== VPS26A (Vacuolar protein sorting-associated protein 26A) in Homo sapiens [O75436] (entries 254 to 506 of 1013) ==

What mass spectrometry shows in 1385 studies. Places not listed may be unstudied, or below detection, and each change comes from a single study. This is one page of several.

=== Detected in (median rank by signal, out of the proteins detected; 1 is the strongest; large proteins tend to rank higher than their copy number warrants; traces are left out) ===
dental pulp stem cells [rank 940 of 4400 (1 study)]
HPNE cells [rank 1000 of 4900 (1 study)]
HL-60 cells [rank 970 of 4600 (6 studies, 880 to 1600)]
BE(2)-C cells [rank 1100 of 5400 (2 studies, 860 to 1300)]
HEK293 cells [rank 1100 of 5900 (49 studies, middle half 820 to 1200)]
A431/CCKBR cells [rank 860 of 3500 (1 study)]
cancer-associated fibroblasts [rank 1200 of 6700 (2 studies, 1100 to 1200)]
ovarian tumor [rank 1200 of 7300 (3 studies, 740 to 1300)]
HT-29 cells [rank 1200 of 7100 (6 studies, 600 to 2900)]
embryo [rank 500 of 1200 (1 study)]
trigeminal ganglion [rank 690 of 2300 (1 study)]
SNU-C5 cells (Homo sapiens with Escherichia coli) [rank 1400 of 9100 (1 study)]
adipocytes [rank 890 of 3700 (2 studies, 860 to 910)]
HMy2.C1R cells [rank 1300 of 7700 (1 study)]
iPSC-derived myoblasts [rank 1100 of 5700 (1 study)]
enteroids [rank 1200 of 6300 (1 study)]
LS174T cells [rank 1000 of 4700 (2 studies, 580 to 1400)]
HaCaT cells [rank 920 of 3900 (7 studies, 420 to 1500)]
keratinocytes [rank 930 of 4100 (6 studies, 300 to 1100)]
ECRF24 cells [rank 840 of 3300 (1 study)]
iPSC-derived cardiomyocyte differentiation culture [rank 960 of 4400 (1 study)]
PSN1 cells [rank 1400 of 8900 (1 study)]
medulloblastoma tumor [rank 1300 of 8300 (1 study)]
monocytes [rank 790 of 2900 (4 studies, 530 to 2500)]
pancreatic tumor epithelium [rank 820 of 3200 (1 study)]
K029A cells [rank 1200 of 6600 (1 study)]
A549-hACE2 cells [rank 1200 of 6700 (1 study)]
A549 cells (Homo sapiens with Simian adenovirus Y25 with Severe acute respiratory syndrome coronavirus 2) [rank 1200 of 6400 (1 study)]
Panc-1 cells [rank 1100 of 5900 (6 studies, 740 to 1500)]
THP-1 cells (Homo sapiens with Mycobacterium marinum) [rank 820 of 3100 (1 study)]
iPSC-derived cortical neurons [rank 1100 of 5500 (2 studies, 750 to 1400)]
breast tumor [rank 950 of 4100 (7 studies, 640 to 1200)]
podocytes [rank 760 of 2700 (2 studies, 600 to 920)]
U2OS cells [rank 1100 of 5200 (18 studies, middle half 940 to 1500)]
BT40 cells [rank 1000 of 4600 (1 study)]
HGEK-16 gingival keratinocytes (Homo sapiens with Aggregatibacter aphrophilus) [rank 850 of 3300 (1 study)]
trophectoderm-like cells [rank 1400 of 8600 (1 study)]
ventricular zone [rank 750 of 2600 (1 study)]
pheochromocytoma cells [rank 900 of 3600 (1 study)]
adipose-derived stem cells [rank 830 of 3100 (1 study)]
jejunal enteroids [rank 1200 of 6700 (1 study)]
HCCLM3 cells [rank 1100 of 5800 (1 study)]
oocytes [rank 650 of 1900 (1 study)]
Huh1 cells [rank 1100 of 5900 (2 studies, 800 to 1500)]
HBEC3-KT cells [rank 1000 of 4600 (1 study)]
SW480 cells [rank 1200 of 6700 (8 studies, middle half 780 to 1500)]
umbilical vein endothelial cells [rank 970 of 4100 (6 studies, 560 to 1300)]
OV81.2 cells [rank 1300 of 7200 (1 study)]
THP-1 cells (Homo sapiens with Semliki Forest virus) [rank 1100 of 4900 (1 study)]
KURAMOCHI cells [rank 1100 of 5100 (1 study)]
H1299 cells [rank 1300 of 7300 (3 studies, 960 to 1400)]
VCaP cells [rank 1200 of 6300 (2 studies, 1100 to 1300)]
cartilage chondrocytes [rank 840 of 3100 (1 study)]
mesenchymal stem cells [rank 1000 of 4800 (4 studies, 750 to 1500)]
T-ALL cells [rank 1300 of 7500 (1 study)]
coronary artery endothelial cells [rank 950 of 3900 (4 studies, 890 to 1200)]
cultured cancer cells [rank 1400 of 8300 (1 study)]
A549-ACE2 cells [rank 1100 of 5700 (3 studies, 940 to 1200)]
colon organoids [rank 880 of 3300 (3 studies, 500 to 1000)]
OKF6/TERT1 cells [rank 980 of 4100 (1 study)]
RPTEC/TERT1 cells [rank 880 of 3300 (2 studies, 770 to 990)]
medulloblastoma [rank 1300 of 7700 (2 studies, 1300 to 1400)]
Merkel cell carcinoma xenograft tumor (Homo sapiens with Mus musculus) [rank 1600 of 11000 (1 study)]
Caco-2 cells (Homo sapiens with Severe acute respiratory syndrome coronavirus 2) [rank 1100 of 5100 (4 studies, 510 to 2500)]
MCF-7 cells [rank 1000 of 4600 (30 studies, middle half 970 to 1500)]
A549-ACE2 cells (Homo sapiens with Severe acute respiratory syndrome coronavirus 2) [rank 1200 of 5700 (3 studies, 980 to 1200)]
LS180 cells [rank 1600 of 11000 (1 study)]
A375R cells [rank 1200 of 5600 (1 study)]
Tig120 fibroblasts [rank 910 of 3500 (1 study)]
kidney tubules [rank 1100 of 5000 (1 study)]
colorectal adenoma [rank 1100 of 5200 (2 studies, 740 to 1500)]
PL45 cells [rank 770 of 2500 (1 study)]
SNU-387 cells [rank 1200 of 6300 (2 studies, 720 to 1700)]
bone marrow mesenchymal progenitor cells [rank 910 of 3500 (1 study)]
lung adenocarcinoma cells [rank 1300 of 7100 (2 studies, 670 to 2000)]
HEK293T cells [rank 1100 of 5400 (44 studies, middle half 850 to 1400)]
anterior lens capsule [rank 1100 of 5500 (1 study)]
SGBS preadipocytes [rank 790 of 2600 (1 study)]
differentiated neurons [rank 880 of 3200 (1 study)]
glomerulus [rank 670 of 1800 (4 studies, 470 to 930)]
SW1710 cells [rank 780 of 2500 (1 study)]
urinary bladder [rank 1100 of 4600 (1 study)]
white matter [rank 940 of 3600 (3 studies, 860 to 1300)]
femoral artery [rank 950 of 3600 (1 study)]
breast [rank 800 of 2600 (5 studies, 510 to 1300)]
naive pluripotent stem cells [rank 1000 of 4300 (1 study)]
H460 cells [rank 1100 of 4800 (2 studies, 420 to 1800)]
A549-hACE2 cells (Homo sapiens with Severe acute respiratory syndrome coronavirus 2) [rank 1300 of 6700 (1 study)]
small airway [rank 810 of 2600 (1 study)]
dentate gyrus [rank 1100 of 4900 (1 study)]
SW620 cells [rank 1100 of 5000 (6 studies, 560 to 1600)]
HGEK-16 gingival keratinocytes (Homo sapiens with Aggregatibacter actinomycetemcomitans) [rank 910 of 3300 (1 study)]
head and neck squamous cell carcinoma tumor [rank 1500 of 9200 (1 study)]
internal thoracic artery endothelial cells [rank 870 of 3000 (1 study)]
intervertebral disc (Homo sapiens with Mycobacterium tuberculosis) [rank 590 of 1400 (1 study)]
DLD-1 cells [rank 1000 of 4200 (8 studies, middle half 880 to 1500)]
N/TERT keratinocytes [rank 1100 of 4700 (1 study)]
cervical squamous cell carcinoma cells [rank 1300 of 6300 (1 study)]
kidney cortex [rank 890 of 3100 (3 studies, 540 to 1400)]
cholangiocytes [rank 1400 of 7500 (1 study)]
renal proximal tubular epithelial cells [rank 1400 of 7500 (1 study)]
pancreatic tumor [rank 1100 of 5100 (4 studies, 930 to 2000)]
SK-MEL-147 cells [rank 1400 of 8000 (1 study)]
skull bone marrow [rank 1100 of 4300 (1 study)]
SiHa cells (Homo sapiens with Human papillomavirus type 16) [rank 1000 of 3900 (1 study)]
HGEK-16 gingival keratinocytes (Homo sapiens with Aggregatibacter aphrophilus with Aggregatibacter actinomycetemcomitans) [rank 930 of 3300 (1 study)]
skin [rank 870 of 2900 (11 studies, middle half 520 to 990)]
teratoma [rank 940 of 3400 (1 study)]
A375 cells [rank 1200 of 5800 (15 studies, middle half 1100 to 1500)]
maternal-fetal contact region [rank 560 of 1200 (1 study)]
HMEC-1 cells [rank 940 of 3300 (1 study)]
NCI-H1568 cells [rank 1400 of 7200 (1 study)]
HFF-1 cells [rank 1100 of 4700 (4 studies, 410 to 1200)]
HFFF-TERT fibroblasts (Homo sapiens with Human betaherpesvirus 5) [rank 1400 of 7000 (2 studies, 920 to 1800)]
pluripotent stem cells [rank 1200 of 5600 (1 study)]
LX-2 cells [rank 1400 of 7300 (2 studies, 800 to 2000)]
QH cells [rank 970 of 3500 (1 study)]
trophectoderm stem cells [rank 890 of 3000 (1 study)]
HT-1080 cells [rank 1200 of 5000 (5 studies, 910 to 1700)]
PNT1A cells [rank 1200 of 5300 (1 study)]
HEK293T cells (Homo sapiens with Severe acute respiratory syndrome coronavirus 2) [rank 1200 of 5200 (1 study)]
stem cell-derived cerebral organoids [rank 1200 of 5600 (1 study)]
ovarian carcinoma [rank 1100 of 4400 (1 study)]
iPSC-derived astrocytes [rank 1400 of 6800 (4 studies, 380 to 2000)]
temporal cortex [rank 1200 of 4800 (2 studies, 1000 to 1300)]
Hs 766T cells [rank 820 of 2400 (2 studies, 730 to 900)]
HK-2 cells [rank 1100 of 4600 (2 studies, 890 to 1400)]
KYSE-270 cells [rank 1500 of 8300 (1 study)]
pleura [rank 1200 of 5500 (1 study)]
RPE1 cells [rank 1000 of 3800 (4 studies, 720 to 1600)]
HEL cells [rank 1200 of 5500 (1 study)]
tumor-associated macrophages [rank 1100 of 4700 (2 studies, 640 to 1700)]
tonsil [rank 1000 of 3600 (2 studies, 910 to 1100)]
Huh7 cells (Homo sapiens with Severe acute respiratory syndrome coronavirus 2) [rank 1500 of 7600 (1 study)]
TT cells [rank 1500 of 8100 (1 study)]
adrenal gland [rank 1300 of 6300 (3 studies, 350 to 1400)]
naive B cells [rank 970 of 3300 (2 studies, 540 to 1400)]
MO3.13 cells [rank 950 of 3200 (1 study)]
NALM-6 cells [rank 1500 of 8100 (1 study)]
A549 cells (Homo sapiens with Severe acute respiratory syndrome coronavirus 2) [rank 1100 of 4100 (4 studies, 670 to 2600)]
Caki-1 cells [rank 890 of 2800 (2 studies, 820 to 970)]
MDA-MB-231 cells [rank 1100 of 4500 (37 studies, middle half 900 to 1400)]
SNU-C5 cells [rank 1500 of 8000 (1 study)]
sonicate fluid [rank 890 of 2700 (1 study)]
prostate cancer cells [rank 1500 of 8400 (2 studies, 830 to 2300)]
OVCAR-3 cells [rank 1500 of 7300 (3 studies, 620 to 2300)]
skin dermal-epidermal junction [rank 510 of 920 (1 study)]
LUHMES cells [rank 1200 of 4700 (2 studies, 880 to 1400)]
thyroid gland [rank 1100 of 4100 (2 studies, 830 to 1300)]
glioblastoma stem cells [rank 990 of 3400 (1 study)]
IMR-32 cells [rank 960 of 3200 (1 study)]
brown adipocytes [rank 940 of 3100 (1 study)]
THP-1 macrophages [rank 1200 of 4800 (8 studies, middle half 960 to 1600)]
gastric cancer cell lines [rank 1500 of 7500 (1 study)]
fibroblasts (Homo sapiens with human cytomegalovirus) [rank 1400 of 6600 (1 study)]
iPSC-derived neuronal cells [rank 1500 of 7600 (1 study)]
alveoli [rank 640 of 1400 (1 study)]
SCaBER cells [rank 1300 of 5400 (1 study)]
Kasumi-1 cells [rank 1200 of 4500 (3 studies, 640 to 1500)]
hepatic stellate cells [rank 1400 of 6400 (1 study)]
SCC13 cells [rank 1100 of 4400 (1 study)]
22Rv1 cells [rank 1200 of 5100 (8 studies, middle half 970 to 1500)]
TEX cells [rank 1400 of 6800 (1 study)]
colon mucosa [rank 1100 of 3700 (4 studies, 650 to 1200)]
EBC-1 cells [rank 1200 of 5000 (2 studies, 890 to 1500)]
bone marrow reticulocytes [rank 720 of 1700 (1 study)]
renal proximal tubular epithelial cells (Homo sapiens with BK polyomavirus) [rank 1500 of 7500 (1 study)]
HCT116 cells [rank 1300 of 5300 (33 studies, middle half 1200 to 1400)]
MOLM-13 cells [rank 1300 of 5800 (3 studies, 960 to 1600)]
hTERT RPE-1 cells [rank 1500 of 7100 (3 studies, 520 to 1500)]
iPSC-derived neurons [rank 1400 of 6800 (6 studies, 510 to 3100)]
HepAD38 cells [rank 1200 of 4400 (1 study)]
olfactory bulb [rank 960 of 3000 (2 studies, 520 to 1400)]
HK-2 cells (Homo sapiens with Severe acute respiratory syndrome coronavirus 2) [rank 1200 of 4300 (1 study)]
heart [rank 1000 of 3500 (4 studies, 930 to 1500)]
subcutaneous adipose tissue [rank 980 of 3100 (4 studies, 830 to 1300)]
metastatic pancreatic ductal adenocarcinoma tumor [rank 1500 of 7000 (1 study)]
H292 cells [rank 730 of 1700 (1 study)]
glioblastoma cells [rank 1400 of 6400 (5 studies, 1300 to 2200)]
pericytes [rank 1400 of 6500 (1 study)]
intestinal epithelial cell monolayers [rank 1300 of 5500 (1 study)]
carotid atherosclerotic plaque [rank 1200 of 4400 (1 study)]
blastocyst [rank 1400 of 5800 (1 study)]
cerebellum [rank 1100 of 3700 (4 studies, 950 to 2600)]
fibroblastic foci [rank 800 of 2000 (2 studies, 710 to 890)]
Ewing sarcoma xenograft tumors (Homo sapiens with Mus musculus) [rank 1300 of 5600 (1 study)]
cerebral cortex [rank 1300 of 5500 (5 studies, 750 to 1400)]
HaCaT cells (Homo sapiens with Human alphaherpesvirus 1) [rank 1400 of 5800 (1 study)]
peripheral blood leukocytes [rank 1100 of 4100 (1 study)]
pancreas [rank 1200 of 4500 (5 studies, 470 to 1500)]
occipital artery [rank 1200 of 4200 (1 study)]
CD34+ bone marrow cells [rank 1200 of 4100 (1 study)]
cardiac microtissue [rank 1000 of 3300 (1 study)]
CD8+ T cells [rank 910 of 2500 (2 studies, 810 to 1000)]
endometrial organoids [rank 590 of 1100 (1 study)]
peripheral blood leukemia cells [rank 1400 of 5600 (3 studies, 1200 to 1400)]
cytotrophoblast progenitor cells [rank 990 of 2900 (1 study)]
T47D cells [rank 1200 of 4300 (8 studies, middle half 860 to 1300)]
CD34+ hematopoietic stem/progenitor cells [rank 1500 of 7000 (1 study)]
iPSC-derived astrocytes (Homo sapiens with JC polyomavirus) [rank 1600 of 7600 (1 study)]
NCI-H1650 cells [rank 1100 of 3300 (1 study)]
mesangial cells [rank 1500 of 6800 (1 study)]
pancreatic stellate cells [rank 970 of 2800 (2 studies, 860 to 1100)]
carotid artery [rank 860 of 2200 (1 study)]
Hs 578T cells [rank 1400 of 5600 (2 studies, 900 to 1900)]
iPSC-derived podocytes [rank 1100 of 3400 (1 study)]
SCC61 cells [rank 1100 of 3300 (1 study)]
peripheral blood AML blasts [rank 1400 of 5500 (1 study)]
duodenum [rank 720 of 1500 (1 study)]
CD4+ T cells [rank 1600 of 7700 (2 studies)]
WI-38 cells [rank 940 of 2500 (1 study)]
sputum [rank 880 of 2200 (2 studies, 760 to 1000)]
RD cells [rank 1600 of 7700 (2 studies, 780 to 2500)]
sperm [rank 1300 of 4500 (6 studies, 740 to 1600)]
stem cell-derived cardiomyocyte aggregates [rank 1200 of 4000 (1 study)]
Capan-2 cells [rank 920 of 2400 (3 studies, 860 to 970)]
SK-MEL-28 cells [rank 1600 of 7000 (2 studies, 1500 to 1700)]
surgical drain fluid [rank 770 of 1700 (1 study)]
heart left ventricle [rank 1400 of 5500 (3 studies, 920 to 1800)]
acute myeloid leukemia cells [rank 1200 of 4300 (1 study)]
A549 cells (Homo sapiens with Influenza B virus) [rank 1400 of 5300 (1 study)]
peripheral blood mononuclear cells [rank 1400 of 5900 (5 studies, 740 to 1700)]
MM.1S cells [rank 1400 of 5600 (8 studies, middle half 1000 to 2100)]
kidney [rank 1000 of 3100 (8 studies, middle half 910 to 1200)]
CHLA-266 cells [rank 990 of 2700 (1 study)]
HD-MB03 cells [rank 1200 of 4300 (2 studies, 1200 to 1300)]
induced neurons [rank 1500 of 5900 (5 studies, 740 to 3000)]
Purkinje cells [rank 1100 of 3400 (1 study)]
HPAF-II cells [rank 990 of 2700 (3 studies, 920 to 1000)]
memory T cells [rank 1400 of 5500 (1 study)]
embryonic stem cells [rank 1600 of 7200 (5 studies, 1500 to 2100)]
DKFZ-BT40 cells [rank 1400 of 5600 (1 study)]
HPDE cells [rank 960 of 2500 (1 study)]
THP-1 cells [rank 1300 of 4600 (18 studies, middle half 930 to 1600)]
granulosa cells [rank 1200 of 4000 (4 studies, 460 to 1400)]
seminal plasma [rank 530 of 780 (1 study)]
KBM-7 cells [rank 1700 of 7500 (1 study)]
tumor interstitial fluid [rank 910 of 2200 (1 study)]
AML blasts [rank 1400 of 5000 (1 study)]
myoblasts [rank 990 of 2700 (2 studies, 850 to 1100)]
bone marrow stromal cells [rank 1000 of 2800 (2 studies, 830 to 1200)]
MelJuSo cells [rank 1400 of 5000 (2 studies, 1300 to 1500)]
92-1 cells [rank 1000 of 2900 (1 study)]
MCF7-TR cells [rank 1100 of 3100 (1 study)]
EOL-1 cells [rank 1500 of 5900 (1 study)]
143B cells [rank 1300 of 4500 (1 study)]
SW48 cells [rank 1100 of 3400 (1 study)]
cardiac organoids [rank 1400 of 5200 (2 studies, 1100 to 1700)]
BxPC-3 cells [rank 1100 of 3300 (3 studies, 1100 to 1200)]
oral squamous cell carcinoma tissue [rank 800 of 1700 (1 study)]
hESC-derived organoids [rank 1600 of 7200 (1 study)]
naive T cells [rank 1400 of 5400 (1 study)]
meninges [rank 1000 of 2800 (2 studies, 770 to 1300)]